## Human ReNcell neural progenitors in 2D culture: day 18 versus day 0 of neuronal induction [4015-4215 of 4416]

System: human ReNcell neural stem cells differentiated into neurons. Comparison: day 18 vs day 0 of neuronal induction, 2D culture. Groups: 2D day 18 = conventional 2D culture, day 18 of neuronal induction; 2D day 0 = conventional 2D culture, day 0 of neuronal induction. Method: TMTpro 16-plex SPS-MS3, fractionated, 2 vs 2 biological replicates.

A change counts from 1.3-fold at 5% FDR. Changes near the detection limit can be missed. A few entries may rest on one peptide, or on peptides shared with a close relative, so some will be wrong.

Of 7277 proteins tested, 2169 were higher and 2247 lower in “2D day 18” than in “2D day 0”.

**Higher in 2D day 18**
  Rab GTPase-activating protein 1 (RABGAP1)	1.4-fold, 2/2 agree
  UMP-CMP kinase (CMPK1)	1.4-fold, 2/2 agree
  WD repeat-containing protein 35 (WDR35)	1.4-fold, 2/2 agree
  Serine/threonine-protein kinase 38-like (STK38L)	1.4-fold, 2/2 agree
  Kinesin-like protein KIF3A (KIF3A)	1.4-fold, 2/2 agree
  FERM, ARHGEF and pleckstrin domain-containing protein 2 (FARP2)	1.4-fold, 2/2 agree
  TBC1 domain family member 5 (TBC1D5)	1.4-fold, 2/2 agree
  Vimentin (VIM)	1.4-fold, 2/2 agree
  Cingulin-like protein 1 (CGNL1)	1.4-fold, 2/2 agree
  NADH dehydrogenase [ubiquinone] 1 alpha subcomplex subunit 12 (NDUFA12)	1.4-fold, 2/2 agree
  UPF0606 protein KIAA1549 (KIAA1549)	1.4-fold, 2/2 agree
  Calcium uniporter regulatory subunit MCUb, mitochondrial (MCUB)	1.4-fold, 2/2 agree
  Ribulose-phosphate 3-epimerase (RPE)	1.4-fold, 2/2 agree
  Alpha-centractin (ACTR1A)	1.4-fold, 2/2 agree
  ELKS/Rab6-interacting/CAST family member 1 (ERC1)	1.4-fold, 2/2 agree
  Pigment epithelium-derived factor (SERPINF1)	1.4-fold, 2/2 agree
  Serine/threonine-protein phosphatase 6 regulatory subunit 2 (PPP6R2)	1.4-fold, 2/2 agree
  Radixin (RDX)	1.4-fold, 2/2 agree
  Omega-amidase NIT2 (NIT2)	1.4-fold, 2/2 agree
  Engulfment and cell motility protein 2 (ELMO2)	1.4-fold, 2/2 agree
  Transportin-2 (TNPO2)	1.4-fold, 2/2 agree
  Platelet-activating factor acetylhydrolase IB subunit alpha1 (PAFAH1B3)	1.4-fold, 2/2 agree
  Golgi apparatus protein 1 (GLG1)	1.4-fold, 2/2 agree
  Selenide, water dikinase 2 (SEPHS2)	1.4-fold, 2/2 agree
  Tumor necrosis factor receptor superfamily member 6 (FAS)	1.4-fold, 2/2 agree
  Glycogen phosphorylase, liver form (PYGL)	1.4-fold, 2/2 agree
  NF-kappa-B inhibitor-interacting Ras-like protein 2 (NKIRAS2)	1.4-fold, 2/2 agree
  Superoxide dismutase [Cu-Zn] (SOD1)	1.4-fold, 2/2 agree
  Serine/threonine-protein phosphatase 6 regulatory ankyrin repeat subunit B (ANKRD44)	1.4-fold, 2/2 agree
  Striated muscle preferentially expressed protein kinase (SPEG)	1.4-fold, 2/2 agree
  Arginyl-tRNA--protein transferase 1 (ATE1)	1.4-fold, 2/2 agree
  Thioredoxin-related transmembrane protein 2 (TMX2)	1.4-fold, 2/2 agree
  Nischarin (NISCH)	1.4-fold, 2/2 agree
  Cadherin EGF LAG seven-pass G-type receptor 1 (CELSR1)	1.4-fold, 2/2 agree
  Calumenin (CALU)	1.4-fold, 2/2 agree
  DENN domain-containing protein 4C (DENND4C)	1.4-fold, 2/2 agree
  Amphiphysin (AMPH)	1.4-fold, 2/2 agree
  Coiled-coil domain-containing protein 28B (CCDC28B)	1.4-fold, 2/2 agree
  Protein FAM118B (FAM118B)	1.4-fold, 2/2 agree
  Active breakpoint cluster region-related protein (ABR)	1.4-fold, 2/2 agree
  RAB7A-interacting MON1-CCZ1 complex subunit 1 (RIMOC1)	1.4-fold, 2/2 agree
  Very long chain fatty acid elongase 2 (ELOVL2)	1.4-fold, 2/2 agree
  Vacuolar protein sorting-associated protein 41 homolog (VPS41)	1.4-fold, 2/2 agree
  Platelet-activating factor acetylhydrolase IB subunit beta (PAFAH1B1)	1.4-fold, 2/2 agree
  Leucine zipper transcription factor-like protein 1 (LZTFL1)	1.4-fold, 2/2 agree
  Mitofusin-2 (MFN2)	1.4-fold, 2/2 agree
  Upstream-binding protein 1 (UBP1)	1.4-fold, 2/2 agree
  Intermembrane lipid transfer protein VPS13A (VPS13A)	1.4-fold, 2/2 agree
  Death-associated protein kinase 1 (DAPK1)	1.4-fold, 2/2 agree
  Glutathione S-transferase P (GSTP1)	1.4-fold, 2/2 agree
  Ubiquitin-conjugating enzyme E2 L3 (UBE2L3)	1.4-fold, 2/2 agree
  Intracellular hyaluronan-binding protein 4 (HABP4)	1.4-fold, 2/2 agree
  Phosphorylase b kinase gamma catalytic chain, liver/testis isoform (PHKG2)	1.4-fold, 2/2 agree
  Endoplasmic reticulum resident protein 29 (ERP29)	1.4-fold, 2/2 agree
  LanC-like protein 2 (LANCL2)	1.4-fold, 2/2 agree
  EF-hand calcium-binding domain-containing protein 14 (EFCAB14)	1.4-fold, 2/2 agree
  Serine/threonine-protein kinase STK11 (STK11)	1.4-fold, 2/2 agree
  Mesoderm-specific transcript homolog protein (MEST)	1.4-fold, 2/2 agree
  FHF complex subunit HOOK-interacting protein 2B (FHIP2B)	1.4-fold, 2/2 agree
  Arf-GAP with coiled-coil, ANK repeat and PH domain-containing protein 2 (ACAP2)	1.4-fold, 2/2 agree
  Coiled-coil and C2 domain-containing protein 1A (CC2D1A)	1.4-fold, 2/2 agree
  GDP-mannose 4,6 dehydratase (GMDS)	1.4-fold, 2/2 agree
  Glucose-fructose oxidoreductase domain-containing protein 2 (GFOD2)	1.4-fold, 2/2 agree
  Acetyl-CoA acetyltransferase, mitochondrial (ACAT1)	1.4-fold, 2/2 agree
  RING finger and SPRY domain-containing protein 1 (RSPRY1)	1.4-fold, 2/2 agree
  Protein ITPRID2 (ITPRID2)	1.4-fold, 2/2 agree
  Charged multivesicular body protein 3 (CHMP3)	1.4-fold, 2/2 agree
  Elongator complex protein 4 (ELP4)	1.4-fold, 2/2 agree
  Protein PALS2 (PALS2)	1.4-fold, 2/2 agree
  Serine/threonine-protein kinase A-Raf (ARAF)	1.4-fold, 2/2 agree
  PHD finger protein 20-like protein 1 (PHF20L1)	1.4-fold, 2/2 agree
  Ubiquitin carboxyl-terminal hydrolase 32 (USP32)	1.4-fold, 2/2 agree
  MICOS complex subunit MIC13 (MICOS13)	1.4-fold, 2/2 agree
  Tether containing UBX domain for GLUT4 (ASPSCR1)	1.4-fold, 2/2 agree
  Reticulocalbin-1 (RCN1)	1.3-fold, 2/2 agree
  Phosphatidylinositol-binding clathrin assembly protein (PICALM)	1.3-fold, 2/2 agree
  Cytochrome b-c1 complex subunit Rieske, mitochondrial (UQCRFS1)	1.3-fold, 2/2 agree
  BAR/IMD domain-containing adapter protein 2 (BAIAP2)	1.3-fold, 2/2 agree
  Cytoplasmic FMR1-interacting protein 2 (CYFIP2)	1.3-fold, 2/2 agree
  CAP-Gly domain-containing linker protein 1 (CLIP1)	1.3-fold, 2/2 agree
  Protein PAXX (PAXX)	1.3-fold, 2/2 agree
  Vacuolar protein sorting-associated protein 16 homolog (VPS16)	1.3-fold, 2/2 agree
  Geranylgeranyl transferase type-2 subunit alpha (RABGGTA)	1.3-fold, 2/2 agree
  Inositol-trisphosphate 3-kinase C (ITPKC)	1.3-fold, 2/2 agree
  Serine/threonine-protein phosphatase 2A 55 kDa regulatory subunit B alpha isoform (PPP2R2A)	1.3-fold, 2/2 agree
  Protein farnesyltransferase subunit beta (FNTB)	1.3-fold, 2/2 agree
  14-3-3 protein theta (YWHAQ)	1.3-fold, 2/2 agree
  Aftiphilin (AFTPH)	1.3-fold, 2/2 agree
  Protein FAM177A1 (FAM177A1)	1.3-fold, 2/2 agree
  Ribosome maturation protein SBDS (SBDS)	1.3-fold, 2/2 agree
  Cysteine desulfurase (NFS1)	1.3-fold, 2/2 agree
  IQ calmodulin-binding motif-containing protein 1 (IQCB1)	1.3-fold, 2/2 agree
  Piezo-type mechanosensitive ion channel component 1 (PIEZO1)	1.3-fold, 2/2 agree
  Regulator of G-protein signaling 3 (RGS3)	1.3-fold, 2/2 agree
  Armadillo repeat-containing X-linked protein 3 (ARMCX3)	1.3-fold, 2/2 agree
  Sorting nexin-2 (SNX2)	1.3-fold, 2/2 agree
  Alpha-2,8-sialyltransferase 8E (ST8SIA5)	1.3-fold, 2/2 agree
  Glycine dehydrogenase (decarboxylating), mitochondrial (GLDC)	1.3-fold, 2/2 agree
  Gamma-aminobutyric acid receptor-associated protein (GABARAP)	1.3-fold, 2/2 agree
  COMM domain-containing protein 10 (COMMD10)	1.3-fold, 2/2 agree

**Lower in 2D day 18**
  Apoptosis inhibitor 5 (API5)	1.4-fold, 2/2 agree
  A-kinase anchor protein 11 (AKAP11)	1.4-fold, 2/2 agree
  AT-rich interactive domain-containing protein 4A (ARID4A)	1.4-fold, 2/2 agree
  Centrosomal protein 43 (CEP43)	1.4-fold, 2/2 agree
  Double-stranded RNA-binding protein Staufen homolog 1 (STAU1)	1.4-fold, 2/2 agree
  Integrator complex subunit 5 (INTS5)	1.4-fold, 2/2 agree
  Small ribosomal subunit protein mS29 (DAP3)	1.4-fold, 2/2 agree
  Major centromere autoantigen B (CENPB)	1.4-fold, 2/2 agree
  Cell division cycle protein 23 homolog (CDC23)	1.4-fold, 2/2 agree
  Obscurin-like protein 1 (OBSL1)	1.4-fold, 2/2 agree
  TAR DNA-binding protein 43 (TARDBP)	1.4-fold, 2/2 agree
  TATA-box-binding protein (TBP)	1.4-fold, 2/2 agree
  Thioredoxin domain-containing protein 12 (TXNDC12)	1.4-fold, 2/2 agree
  Sodium bicarbonate cotransporter 3 (SLC4A7)	1.4-fold, 2/2 agree
  Cullin-1 (CUL1)	1.4-fold, 2/2 agree
  Protein Churchill (CHURC1)	1.4-fold, 2/2 agree
  Small ribosomal subunit protein uS2m (MRPS2)	1.4-fold, 2/2 agree
  Bcl-2-associated transcription factor 1 (BCLAF1)	1.4-fold, 2/2 agree
  Bifunctional glutamate/proline--tRNA ligase (EPRS1)	1.4-fold, 2/2 agree
  m7GpppX diphosphatase (DCPS)	1.4-fold, 2/2 agree
  Dual specificity mitogen-activated protein kinase kinase 7 (MAP2K7)	1.4-fold, 2/2 agree
  CDK5 regulatory subunit-associated protein 2 (CDK5RAP2)	1.4-fold, 2/2 agree
  HAUS augmin-like complex subunit 6 (HAUS6)	1.4-fold, 2/2 agree
  CDKN2A-interacting protein (CDKN2AIP)	1.4-fold, 2/2 agree
  Casein kinase I isoform alpha (CSNK1A1)	1.4-fold, 2/2 agree
  Small ribosomal subunit protein uS13 (RPS18)	1.4-fold, 2/2 agree
  MRN complex-interacting protein (MRNIP)	1.4-fold, 2/2 agree
  Isoleucine--tRNA ligase, cytoplasmic (IARS1)	1.4-fold, 2/2 agree
  Exportin-4 (XPO4)	1.4-fold, 2/2 agree
  HEAT repeat-containing protein 6 (HEATR6)	1.4-fold, 2/2 agree
  Large ribosomal subunit protein bL20m (MRPL20)	1.4-fold, 2/2 agree
  Fermitin family homolog 1 (FERMT1)	1.4-fold, 2/2 agree
  Mitochondrial import inner membrane translocase subunit TIM50 (TIMM50)	1.4-fold, 2/2 agree
  Small ribosomal subunit protein uS5 (RPS2)	1.4-fold, 2/2 agree
  Glutamine--tRNA ligase (QARS1)	1.4-fold, 2/2 agree
  Ribosomal RNA-processing protein 8 (RRP8)	1.4-fold, 2/2 agree
  Elongation factor G, mitochondrial (GFM1)	1.4-fold, 2/2 agree
  Lysine--tRNA ligase (KARS1)	1.4-fold, 2/2 agree
  Gamma-interferon-inducible protein 16 (IFI16)	1.4-fold, 2/2 agree
  Death-associated protein kinase 3 (DAPK3)	1.4-fold, 2/2 agree
  Tubulin--tyrosine ligase-like protein 12 (TTLL12)	1.4-fold, 2/2 agree
  TNF receptor-associated factor 4 (TRAF4)	1.4-fold, 2/2 agree
  Adenylosuccinate synthetase isozyme 2 (ADSS2)	1.4-fold, 2/2 agree
  Peptidyl-prolyl cis-trans isomerase G (PPIG)	1.4-fold, 2/2 agree
  Leucyl-cystinyl aminopeptidase (LNPEP)	1.4-fold, 2/2 agree
  CCR4-NOT transcription complex subunit 3 (CNOT3)	1.4-fold, 2/2 agree
  Small ribosomal subunit protein uS3 (RPS3)	1.4-fold, 2/2 agree
  Zinc finger protein RFP (TRIM27)	1.4-fold, 2/2 agree
  Peptidyl-prolyl cis-trans isomerase D (PPID)	1.4-fold, 2/2 agree
  Proteasome adapter and scaffold protein ECM29 (ECPAS)	1.4-fold, 2/2 agree
  ELAV-like protein 1 (ELAVL1)	1.4-fold, 2/2 agree
  MYND-type zinc finger-containing chromatin reader ZMYND8 (ZMYND8)	1.4-fold, 2/2 agree
  Neurolysin, mitochondrial (NLN)	1.4-fold, 2/2 agree
  Coatomer subunit beta (COPB1)	1.4-fold, 2/2 agree
  Mediator of RNA polymerase II transcription subunit 10 (MED10)	1.4-fold, 2/2 agree
  Arginine/serine-rich protein PNISR (PNISR)	1.4-fold, 2/2 agree
  Deoxyhypusine hydroxylase (DOHH)	1.4-fold, 2/2 agree
  Signal recognition particle receptor subunit alpha (SRPRA)	1.4-fold, 2/2 agree
  NEDD4-binding protein 1 (N4BP1)	1.4-fold, 2/2 agree
  Mediator of RNA polymerase II transcription subunit 16 (MED16)	1.4-fold, 2/2 agree
  Protein TALPID3 (KIAA0586)	1.4-fold, 2/2 agree
  Small ribosomal subunit protein uS15 (RPS13)	1.4-fold, 2/2 agree
  Protein MIX23 (MIX23)	1.4-fold, 2/2 agree
  Heat shock protein HSP 90-alpha (HSP90AA1)	1.4-fold, 2/2 agree
  Argininosuccinate synthase (ASS1)	1.4-fold, 2/2 agree
  Regulatory factor X-associated protein (RFXAP)	1.4-fold, 2/2 agree
  Mitochondrial import receptor subunit TOM22 homolog (TOMM22)	1.4-fold, 2/2 agree
  Extended synaptotagmin-1 (ESYT1)	1.4-fold, 2/2 agree
  PC4 and SFRS1-interacting protein (PSIP1)	1.4-fold, 2/2 agree
  Large ribosomal subunit protein uL1 (RPL10A)	1.4-fold, 2/2 agree
  Eukaryotic translation initiation factor 2 subunit 1 (EIF2S1)	1.4-fold, 2/2 agree
  Recombining binding protein suppressor of hairless (RBPJ)	1.4-fold, 2/2 agree
  Prostaglandin E synthase 2 (PTGES2)	1.4-fold, 2/2 agree
  Protein virilizer homolog (VIRMA)	1.4-fold, 2/2 agree
  Endoribonuclease Dicer (DICER1)	1.4-fold, 2/2 agree
  tRNA (32-2'-O)-methyltransferase regulator THADA (THADA)	1.4-fold, 2/2 agree
  Putative heat shock protein HSP 90-beta 4 (HSP90AB4P)	1.4-fold, 2/2 agree
  Kelch domain-containing protein 4 (KLHDC4)	1.4-fold, 2/2 agree
  Eukaryotic translation initiation factor 6 (EIF6)	1.4-fold, 2/2 agree
  Large ribosomal subunit protein uL30m (MRPL30)	1.4-fold, 2/2 agree
  Dynein axonemal assembly factor 5 (DNAAF5)	1.4-fold, 2/2 agree
  rRNA methyltransferase 1, mitochondrial (MRM1)	1.4-fold, 2/2 agree
  Helicase SRCAP (SRCAP)	1.4-fold, 2/2 agree
  Gamma-tubulin complex component 2 (TUBGCP2)	1.4-fold, 2/2 agree
  Thioredoxin reductase 1, cytoplasmic (TXNRD1)	1.4-fold, 2/2 agree
  Exportin-1 (XPO1)	1.4-fold, 2/2 agree
  Protein phosphatase methylesterase 1 (PPME1)	1.4-fold, 2/2 agree
  Transducin-like enhancer protein 4 (TLE4)	1.4-fold, 2/2 agree
  Polypyrimidine tract-binding protein 2 (PTBP2)	1.4-fold, 2/2 agree
  Translation initiation factor eIF2B subunit beta (EIF2B2)	1.4-fold, 2/2 agree
  Methylthioribose-1-phosphate isomerase (MRI1)	1.4-fold, 2/2 agree
  Myoferlin (MYOF)	1.4-fold, 2/2 agree
  Serine/threonine-protein phosphatase PGAM5, mitochondrial (PGAM5)	1.4-fold, 2/2 agree
  DNA ligase 3 (LIG3)	1.4-fold, 2/2 agree
  Cilia- and flagella-associated protein 298 (CFAP298)	1.4-fold, 2/2 agree
  DNA repair protein RAD50 (RAD50)	1.4-fold, 2/2 agree
  Queuine tRNA-ribosyltransferase accessory subunit 2 (QTRT2)	1.4-fold, 2/2 agree
  PH domain leucine-rich repeat-containing protein phosphatase 1 (PHLPP1)	1.4-fold, 2/2 agree
  Probable helicase senataxin (SETX)	1.4-fold, 2/2 agree
  Ribosomal oxygenase 1 (RIOX1)	1.4-fold, 2/2 agree
  Eukaryotic translation initiation factor 2 subunit 2 (EIF2S2)	1.4-fold, 2/2 agree